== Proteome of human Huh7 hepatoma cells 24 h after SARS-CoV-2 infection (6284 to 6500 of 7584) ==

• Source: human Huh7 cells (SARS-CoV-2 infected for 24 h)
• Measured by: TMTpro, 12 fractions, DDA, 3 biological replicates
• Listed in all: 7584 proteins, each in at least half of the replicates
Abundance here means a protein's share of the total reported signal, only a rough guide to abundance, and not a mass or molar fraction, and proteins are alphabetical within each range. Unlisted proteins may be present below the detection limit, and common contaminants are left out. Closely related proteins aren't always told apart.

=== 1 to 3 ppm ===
• ABL1, Tyrosine-protein kinase ABL1
• ABL2, Tyrosine-protein kinase ABL2
• ABR, Active breakpoint cluster region-related protein
• ACOX2, Peroxisomal acyl-coenzyme A oxidase 2
• ACSS1, Acetyl-coenzyme A synthetase 2-like, mitochondrial
• ACTL8, Actin-like protein 8
• ACTN2, Alpha-actinin-2
• AEBP2, Zinc finger protein AEBP2
• AFG1L, AFG1-like ATPase
• AGTPBP1, Cytosolic carboxypeptidase 1
• AHR, Aryl hydrocarbon receptor
• AKR1C3, Aldo-keto reductase family 1 member C3
• ALAD, Delta-aminolevulinic acid dehydratase
• ALKBH4, Alpha-ketoglutarate-dependent dioxygenase alkB homolog 4
• AP3S2, AP-3 complex subunit sigma-2
• APEX2, DNA-(apurinic or apyrimidinic site) endonuclease 2
• ARFRP1, ADP-ribosylation factor-related protein 1
• ARHGEF5, Rho guanine nucleotide exchange factor 5
• ARL13B, ADP-ribosylation factor-like protein 13B
• ARRB2, Beta-arrestin-2
• ATG101, Autophagy-related protein 101
• ATP13A3, Polyamine-transporting ATPase 13A3
• ATP4A, Potassium-transporting ATPase alpha chain 1
• B4GALT3, Beta-1,4-galactosyltransferase 3
• BANP, Protein BANP
• BIN3, Bridging integrator 3
• BRIP1, Fanconi anemia group J protein
• C2orf69, Mitochondrial protein C2orf69
• C6orf89, Bombesin receptor-activated protein C6orf89
• CA5A, Carbonic anhydrase 5A, mitochondrial
• CARD19, Caspase recruitment domain-containing protein 19
• CARMIL2, Capping protein, Arp2/3 and myosin-I linker protein 2
• CASP8AP2, CASP8-associated protein 2
• CASZ1, Zinc finger protein castor homolog 1
• CCDC90B, Coiled-coil domain-containing protein 90B, mitochondrial
• CCDC91, Coiled-coil domain-containing protein 91
• CCNY, Cyclin-Y
• CDC42EP2, Cdc42 effector protein 2
• CENPM, Centromere protein M
• CEP250, Centrosome-associated protein CEP250
• CEP76, Centrosomal protein of 76 kDa
• CEP83, Centrosomal protein of 83 kDa
• CES3, Carboxylesterase 3
• CHPF2, Chondroitin sulfate glucuronyltransferase
• CKS2, Cyclin-dependent kinases regulatory subunit 2
• CLCN5, H(+)/Cl(-) exchange transporter 5
• CLYBL, Citramalyl-CoA lyase, mitochondrial
• COLGALT2, Procollagen galactosyltransferase 2
• COP1, E3 ubiquitin-protein ligase COP1
• CRABP2, Cellular retinoic acid-binding protein 2
• CREB1, Cyclic AMP-responsive element-binding protein 1
• CREB3L2, Cyclic AMP-responsive element-binding protein 3-like protein 2
• CTSH, Pro-cathepsin H
• DDX11, ATP-dependent DNA helicase DDX11
• DENND4C, DENN domain-containing protein 4C
• DNAAF2, Protein kintoun
• DNLZ, DNL-type zinc finger protein
• DNM1, Dynamin-1
• DNM3, Dynamin-3
• DOCK9, Dedicator of cytokinesis protein 9
• E2F6, Transcription factor E2F6
• E4F1, Transcription factor E4F1
• EAPP, E2F-associated phosphoprotein
• EFHD1, EF-hand domain-containing protein D1
• ELF1, ETS-related transcription factor Elf-1
• EMC10, ER membrane protein complex subunit 10
• EMSY, BRCA2-interacting transcriptional repressor EMSY
• ENDOD1, Endonuclease domain-containing 1 protein
• ENOSF1, Mitochondrial enolase superfamily member 1
• EPHA7, Ephrin type-A receptor 7
• ERICH5, Glutamate-rich protein 5
• ERN1, Serine/threonine-protein kinase/endoribonuclease IRE1
• FAM50B, Protein FAM50B
• FAM89A, Protein FAM89A
• FBRS, Probable fibrosin-1
• FBXO44, F-box only protein 44
• FHIP1B, FHF complex subunit HOOK-interacting protein 1B
• FHL2, Four and a half LIM domains protein 2
• FKBPL, FK506-binding protein-like
• FOXP2, Forkhead box protein P2
• FPGS, Folylpolyglutamate synthase, mitochondrial
• FRS2, Fibroblast growth factor receptor substrate 2
• GATA6, Transcription factor GATA-6
• GDAP2, Ganglioside-induced differentiation-associated protein 2
• GGPS1, Geranylgeranyl pyrophosphate synthase
• GK5, Glycerol kinase 5
• GLT8D1, Glycosyltransferase 8 domain-containing protein 1
• GMIP, GEM-interacting protein
• GNAO1, Guanine nucleotide-binding protein G(o) subunit alpha
• GPBP1, Vasculin
• GTPBP2, GTP-binding protein 2
• HIGD1A, HIG1 domain family member 1A, mitochondrial
• HJURP, Holliday junction recognition protein
• HPS5, BLOC-2 complex member HPS5
• HS6ST2, Heparan-sulfate 6-O-sulfotransferase 2
• HSD11B2, 11-beta-hydroxysteroid dehydrogenase type 2
• IBTK, Inhibitor of Bruton tyrosine kinase
• IFT70B, Intraflagellar transport protein 70B
• ING2, Inhibitor of growth protein 2
• JUN, Transcription factor Jun
• KDM5B, Lysine-specific demethylase 5B
• KIF13A, Kinesin-like protein KIF13A
• KMT2C, Histone-lysine N-methyltransferase 2C
• KPTN, KICSTOR complex protein kaptin
• LAPTM4B, Lysosomal-associated transmembrane protein 4B
• LCMT2, tRNA wybutosine-synthesizing protein 4
• LIAS, Lipoyl synthase, mitochondrial
• LRCH1, Leucine-rich repeat and calponin homology domain-containing protein 1
• LZTR1, Leucine-zipper-like transcriptional regulator 1
• MAD2L1BP, MAD2L1-binding protein
• MANEA, Glycoprotein endo-alpha-1,2-mannosidase
• MAP3K4, Mitogen-activated protein kinase kinase kinase 4
• MAP9, Microtubule-associated protein 9
• MBTPS1, Membrane-bound transcription factor site-1 protease
• MCM8, DNA helicase MCM8
• MCUB, Calcium uniporter regulatory subunit MCUb, mitochondrial
• METTL17, Ribosome assembly protein METTL17, mitochondrial
• MEX3B, RNA-binding protein MEX3B
• MFSD4B, Sodium-dependent glucose transporter 1
• MOCOS, Molybdenum cofactor sulfurase
• MOCS2, Molybdopterin synthase catalytic subunit
• MRPL23, Large ribosomal subunit protein uL23m
• MRTFA, Myocardin-related transcription factor A
• MSANTD2, Myb/SANT-like DNA-binding domain-containing protein 2
• MTFR1L, Mitochondrial fission regulator 1-like
• MTMR10, Myotubularin-related protein 10
• MTSS2, Protein MTSS 2
• MYBPC2, Myosin-binding protein C, fast-type
• NADSYN1, Glutamine-dependent NAD(+) synthetase
• NAPRT, Nicotinate phosphoribosyltransferase
• NCOR2, Nuclear receptor corepressor 2
• NHEJ1, Non-homologous end-joining factor 1
• NIN, Ninein
• NPAT, Protein NPAT
• NR2F1, COUP transcription factor 1
• NRSN2, Neurensin-2
• ORMDL3, ORM1-like protein 3
• PALD1, Paladin
• PANK1, Pantothenate kinase 1
• PCDH9, Protocadherin-9
• PEX12, Peroxisome assembly protein 12
• PFDN5, Prefoldin subunit 5
• PHETA1, Sesquipedalian-1
• PHF12, PHD finger protein 12
• PHF20L1, PHD finger protein 20-like protein 1
• PNMA1, Paraneoplastic antigen Ma1
• POF1B, Protein POF1B
• POLE2, DNA polymerase epsilon subunit 2
• POLR3K, DNA-directed RNA polymerase III subunit RPC10
• PPFIA3, Liprin-alpha-3
• PPP1R15B, Protein phosphatase 1 regulatory subunit 15B
• PPP2CB, Serine/threonine-protein phosphatase 2A catalytic subunit beta isoform
• PRKAR2B, cAMP-dependent protein kinase type II-beta regulatory subunit
• PRR36, Proline-rich protein 36
• PTS, 6-pyruvoyl tetrahydrobiopterin synthase
• RAD51, DNA repair protein RAD51 homolog 1
• RALGPS2, Ras-specific guanine nucleotide-releasing factor RalGPS2
• RCOR2, REST corepressor 2
• RIMOC1, RAB7A-interacting MON1-CCZ1 complex subunit 1
• RNASET2, Ribonuclease T2
• RNF13, E3 ubiquitin-protein ligase RNF13
• RNPC3, RNA-binding region-containing protein 3
• RPUSD4, Pseudouridylate synthase RPUSD4, mitochondrial
• S100A16, Protein S100-A16
• SCAI, Protein SCAI
• SCNM1, Sodium channel modifier 1
• SCRN3, Secernin-3
• SENP2, Sentrin-specific protease 2
• SERPINB2, Plasminogen activator inhibitor 2
• SESTD1, SEC14 domain and spectrin repeat-containing protein 1
• SKA1, SKA complex subunit 1
• SLC17A5, Sialin
• SLC25A29, Mitochondrial basic amino acids transporter
• SLC25A40, Mitochondrial glutathione transporter SLC25A40
• SLC39A11, Zinc transporter ZIP11
• SMYD2, N-lysine methyltransferase SMYD2
• SNAPIN, SNARE-associated protein Snapin
• SNRNP35, U11/U12 small nuclear ribonucleoprotein 35 kDa protein
• SNX11, Sorting nexin-11
• SNX15, Sorting nexin-15
• SNX24, Sorting nexin-24
• SNX25, Sorting nexin-25
• SNX8, Sorting nexin-8
• SOS1, Son of sevenless homolog 1
• SOX13, Transcription factor SOX-13
• SPC24, Kinetochore protein Spc24
• SRSF8, Serine/arginine-rich splicing factor 8
• ST7, Suppressor of tumorigenicity 7 protein
• STK16, Serine/threonine-protein kinase 16
• SULT1A4, Sulfotransferase 1A4
• SV2A, Synaptic vesicle glycoprotein 2A
• TARS3, Threonine--tRNA ligase 2, cytoplasmic
• TBX2, T-box transcription factor TBX2
• TGFBRAP1, Transforming growth factor-beta receptor-associated protein 1
• THTPA, Thiamine-triphosphatase
• TM2D3, TM2 domain-containing protein 3
• TMEM104, Transmembrane protein 104
• TMEM115, Transmembrane protein 115
• TMEM168, Transmembrane protein 168
• TNFRSF21, Tumor necrosis factor receptor superfamily member 21
• TRIM38, E3 ubiquitin-protein ligase TRIM38
• TSC22D1, TSC22 domain family protein 1
• TTC31, Tetratricopeptide repeat protein 31
• TUT7, Terminal uridylyltransferase 7
• UBE2L5, Ubiquitin-conjugating enzyme E2 L5
• UGT8, 2-hydroxyacylsphingosine 1-beta-galactosyltransferase
• WASHC2C, WASH complex subunit 2C
• WDR45B, WD repeat domain phosphoinositide-interacting protein 3
• WDR89, WD repeat-containing protein 89
• ZBED4, Zinc finger BED domain-containing protein 4
• ZC3H3, Zinc finger CCCH domain-containing protein 3
• ZDHHC14, Palmitoyltransferase ZDHHC14
• ZFYVE26, Zinc finger FYVE domain-containing protein 26
• ZHX3, Zinc fingers and homeoboxes protein 3
• ZNF275, Zinc finger protein 275
• ZNF639, Zinc finger protein 639
• ZNF711, Zinc finger protein 711